Cricetulus griseus Aars1 Alanine--tRNA ligase

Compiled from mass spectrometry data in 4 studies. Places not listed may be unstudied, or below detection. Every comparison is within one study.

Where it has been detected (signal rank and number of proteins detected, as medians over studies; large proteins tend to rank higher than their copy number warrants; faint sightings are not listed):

  CHO-K1 cells; rank 64 of 4400 (3 studies, 56 to 320)
  CHO-K1GS cells; rank 550 of 4700 (1 study)

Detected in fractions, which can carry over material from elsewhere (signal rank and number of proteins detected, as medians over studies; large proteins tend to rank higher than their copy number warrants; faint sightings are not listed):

  CHO cells, culture medium; rank 150 of 1400 (1 study)

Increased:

  non-antibody-producing CHO-K1GS cells grown in shake-flask culture; stationary phase (168 h) vs exponential growth phase (96 h): 1.7-fold (n=4)